Title: Fbxo38 (F-box only protein 38) in Mus musculus

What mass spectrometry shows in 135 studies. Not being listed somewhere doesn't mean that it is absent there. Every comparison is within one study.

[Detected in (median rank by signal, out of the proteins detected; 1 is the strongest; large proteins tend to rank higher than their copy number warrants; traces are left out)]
• mini-oocytes [#1400 of 6000 (1 study)]
• MII oocytes [#1600 of 5200 (2 studies, 1400 to 1900)]
• late 1-cell embryo [#1800 of 5200 (2 studies, 1600 to 1900)]
• oocytes [#1600 of 3600 (4 studies, 1200 to 2200)]
• full-grown oocytes [#1500 of 3200 (2 studies, 1400 to 1500)]
• tail tendon [#1300 of 2300 (1 study)]
• late 2-cell embryo [#2000 of 5200 (2 studies, 1700 to 2300)]
• ML-1 cells [#2400 of 7000 (1 study)]
• N9 microglia [#2300 of 6300 (1 study)]
• 1-cell embryo [#1400 of 2500 (1 study)]
• hepatoma cells [#2700 of 8600 (1 study)]
• cortical astrocytes [#2400 of 6500 (1 study)]
• glomeruli [#3100 of 9700 (1 study)]
• NSC-34 cells [#2600 of 6300 (1 study)]
• induced regulatory T cells [#2000 of 3800 (1 study)]
• MIN6 cells [#3000 of 8300 (1 study)]
• activated CD4+ T cells [#2300 of 4600 (2 studies, 1800 to 2800)]
• lymph node T cells [#3000 of 7000 (1 study)]
• activated B cells [#3200 of 7800 (2 studies, 2600 to 3800)]
• podocytes [#3300 of 7400 (1 study)]
• Th17 cells [#3000 of 6000 (1 study)]
• MH22a cells [#3100 of 6300 (1 study)]
• immortalized macrophages [#2800 of 4900 (1 study)]
• colon epithelial cells [#3600 of 7700 (1 study)]
• spleen B cells [#3100 of 5900 (2 studies, 3100 to 3200)]
• NIH-3T3 cells [#3400 of 6800 (3 studies, 3300 to 3800)]
• spermatogonia [#3500 of 7300 (1 study)]
• pancreatic islets [#3900 of 8500 (2 studies, 2600 to 5100)]
• B cells [#3500 of 6800 (2 studies, 3100 to 3800)]
• kidney medullary cells [#2800 of 4200 (1 study)]
• forebrain excitatory neurons [#3000 of 4700 (1 study)]
• calvarial osteoblasts [#3100 of 4800 (1 study)]
• γδT17 cells [#3600 of 6100 (1 study)]
• spermatocytes [#3800 of 7000 (1 study)]
• embryo head [#4000 of 7400 (1 study)]
• round spermatids [#4000 of 7000 (1 study)]
• blood progenitor cells [#4300 of 8300 (1 study)]
• blood myeloid cells [#3700 of 6000 (1 study)]
• mIMCD3 cells [#3600 of 5400 (1 study)]
• striatum [#4400 of 8300 (2 studies, 3900 to 4900)]
• brain [#4700 of 9400 (3 studies, 4600 to 5700)]
• embryonic stem cells [#3900 of 6400 (9 studies, middle half 3700 to 4300)]
• cytotoxic T cells [#3900 of 6300 (2 studies)]
• colon epithelium (Mus musculus with Citrobacter rodentium) [#3900 of 6300 (1 study)]
• astrocytes [#3900 of 6100 (1 study)]
• Th2 cells [#4200 of 7200 (2 studies, 3800 to 4600)]
• microglia [#4300 of 7400 (3 studies, 3900 to 6000)]
• thymus [#4500 of 7900 (2 studies, 3800 to 5200)]
• CGR8 cells [#3900 of 6000 (1 study)]
• somites [#4400 of 7500 (1 study)]
• CD4+ T cells [#4400 of 7200 (4 studies, 3600 to 5300)]
• CD8+ T cells [#4300 of 7000 (8 studies, middle half 4200 to 4500)]
• tenocytes [#4100 of 6200 (1 study)]
• muscle stem cells [#4300 of 6900 (1 study)]
• fibroblasts [#4700 of 7900 (1 study)]
• embryonic fibroblasts [#4300 of 6900 (10 studies, middle half 3500 to 5100)]
• forebrain [#4600 of 7600 (1 study)]
• T cells [#4400 of 6800 (2 studies, 4100 to 4700)]
• anterior presomitic mesoderm [#4700 of 7500 (1 study)]
• spinal cord macrophages [#5000 of 8400 (1 study)]
• kidney tubules [#4400 of 6600 (1 study)]
• kidney [#5100 of 8700 (2 studies, 4600 to 5600)]
• kidney glomerulus [#5200 of 8800 (1 study)]
• Hepa 1-6 cells [#5000 of 7800 (1 study)]
• Neuro-2a cells [#4800 of 7200 (2 studies, 4400 to 5200)]
• cerebral cortex [#4600 of 6800 (1 study)]
• posterior presomitic mesoderm [#4900 of 7400 (1 study)]
• testis [#5300 of 8400 (3 studies, 3700 to 5600)]
• cortical neurons [#5300 of 8600 (1 study)]
• IMG microglial cells [#5200 of 7700 (2 studies, 5100 to 5200)]
• primary neurons [#5800 of 9200 (1 study)]
• liver [#5400 of 7900 (7 studies, 3700 to 6200)]
• lung [#6400 of 9400 (2 studies, 5900 to 6800)]

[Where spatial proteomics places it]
• nucleus [liver]

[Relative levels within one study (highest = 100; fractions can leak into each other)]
• MII oocytes 100, late 1-cell embryo 89, late 2-cell embryo 71, 4-cell embryo 63, down to morula 36
• microglia 100, BV-2 cells 18, cultured microglia 10
• fractions of neural stem cells: nucleus 100, cytosol 29, whole 21

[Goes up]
• splenic CD23+ B cells from mice, purified and stimulated in vitro; TLR9 ligand added vs none, in wild-type B cells stimulated with anti-IgM and anti-CD40: 1.3x (n=4)
• B cells purified from lymph nodes of adult C57BL/6 mice; anti-CD40 + IL-4 (40 h) vs naive: 1.6x (n=3)
• B cells purified from lymph nodes of adult C57BL/6 mice; anti-IgM + anti-CD40 (40 h) vs naive: 1.5x (n=3)
• B cells purified from lymph nodes of adult C57BL/6 mice; anti-IgM + anti-CD40 + IL-4 (40 h) vs naive: 1.7x (n=3)
• B cells purified from lymph nodes of adult C57BL/6 mice; anti-IgM + IL-4 (40 h) vs naive: 1.5x (n=3)
• mouse embryonic stem cell-derived gastruloids; 48 h vs 0 h: quantified only in 48 h (n=3)
• mouse embryonic stem cell-derived gastruloids; 72 h vs 0 h: quantified only in 72 h (n=3)
• cultured mouse keratinocytes co-cultured with dermal fibroblasts; Foxn1 overexpression vs GFP control, both in normoxia: 2.2x
• cultured mouse keratinocytes co-cultured with dermal fibroblasts; Foxn1 overexpression vs GFP control, both in hypoxia: 2.8x
• Slc33a1 knockout KPK mouse lung cancer cells; Slc33a1 knockout with empty vector vs Slc33a1 cDNA add-back: 1.4x (n=3)
• mouse embryonic fibroblast (MEF) cells; osmotic stress (sucrose 450 mosm/L, 24 h) vs control medium, both Bpgm knockdown: 1.7x (n=5)
• allograft tumors of mouse melanoma cells grown in C57BL/6 mice; Ndufs4 knockout vs non-targeting control: 1.3x (n=4)
• MutuDC dendritic cell line from mouse; CpG vs mock: 3x (n=3)
• oocytes isolated from mouse ovaries; postnatal day 5 vs day 2: 3.8x (n=6)
• sorted male germ cells from mouse testis; early pachytene vs zygotene spermatocytes: 1.9x (n=3)

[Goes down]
• mouse oocytes and preimplantation embryos; 8-cell embryo vs 4-cell embryo: 1.5x (n=3)
• mouse Ba/F3 cells expressing FLT3-ITD with the insertion in the tyrosine kinase domain; quizartinib (24 h) vs untreated: 2.1x (n=4)
• blastocysts from C57BL/6J female x PWK/PhJ male mice, cultured in vitro from 8-cell embryos vs full-grown oocytes of C57BL/6J female mice; blastocyst vs full-grown oocyte: quantified only in Full-grown oocyte (n=2)
• in vitro activated cytotoxic T lymphocytes from mouse, maintained in IL-2; cycloheximide vs none, during 4.5 h anti-CD3 restimulation, Usp30 knockout: 1.7x (n=4)
• mouse embryonic fibroblasts and early iPSC colonies during reprogramming with Yamanaka factors; day 3 vs day 0 of reprogramming, CYLD-deficient: 1.5x (n=3)
• quiescent primary lung fibroblasts from mice, grown to confluence in culture; 32 °C vs 37 °C, both in 350 mOsm/l medium: 1.4x (n=2)
• mouse macrophages in culture; Neisseria OMVs (50 µg/mL, 24 h) vs PBS: 9.1x (n=3)
• cultured primary mouse mast cells; IL-4 and IL-33 vs untreated: 2x (n=4)
• cultured primary mouse mast cells; IgE, IL-4 and IL-33 vs untreated: 2.4x (n=4)
• oocyte-like cells (mini-oocytes) induced in culture from mouse embryonic stem cells vs fully grown oocytes collected from ovaries of mice; 8F mini-oocytes (day 21) vs in vivo fully grown oocytes: 1.7x (n=3)
• oocytes isolated from mouse ovaries; postnatal day 15 vs day 10: 1.8x (n=6)
• pancreatic islets of female mice; beta-cell Vps41 knockout vs floxed control: 2.7x (n=3)

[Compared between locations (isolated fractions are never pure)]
• mouse neural stem cells; nucleus vs whole cell input: 4.8x higher (n=4)
• mouse neural stem cells; nucleus vs cytosol: 3.4x higher (n=4)

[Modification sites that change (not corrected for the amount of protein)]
• S599 and/or S601 phosphorylation (Q8BMI0): mouse NMuMG mammary epithelial cells stably expressing the indicated construct; Fgfr2 lacking exon 18 fused to Bicc1 vs full-length Fgfr2 fused to Bicc1: 1.6x lower (n=3)
• S624 phosphorylation (Q8BMI0): ULK1/ULK2 double knockout mouse embryonic fibroblasts; HBSS starvation (1 h) vs fed DMEM, in ULK1-re-expressing cells: 4.7x lower (n=5)
• S624 phosphorylation (Q8BMI0): Erk1-knockout, Erk2-null mouse embryonic stem cells expressing analogue-sensitive Erk2 Q103A and inducible cRAF-ErT2; 4OHT induction of cRAF-ErT2 (2 h) vs non-induced, both with DMSO: 3.7x higher (n=3)
• S624 phosphorylation (Q8BMI0): Erk1-knockout, Erk2-null mouse embryonic stem cells expressing analogue-sensitive Erk2 Q103A and inducible cRAF-ErT2; 1-NM-PP1 vs DMSO pretreatment, both with 4OHT induction: 3.7x lower (n=3)
• S624 phosphorylation (Q8BMI0): hippocampus of adult male C57BL/6N mice; pilocarpine-induced status epilepticus vs mock treatment, both 24 h after, diazepam given to both: 1.9x higher (n=4)
• S624 phosphorylation (Q8BMI0): isolated pancreatic islets of mice; norepinephrine (30 min) vs untreated: 1.3x lower (n=3)
• S798 phosphorylation (Q8BMI0): hippocampus of adult male C57BL/6N mice; pilocarpine-induced status epilepticus vs mock treatment, both 4 h after, diazepam given to both: 1.3x higher (n=4)
• T592 phosphorylation (Q8BMI0): mouse embryonic stem cells (E14TG2a) differentiated towards epiblast-like cells; 1 h of epiblast-like cell induction vs untreated: 5.6x higher (n=4)
• T592 phosphorylation (Q8BMI0): mouse embryonic stem cells (E14TG2a) differentiated towards epiblast-like cells; 72 h of epiblast-like cell induction vs untreated: 5x higher (n=4)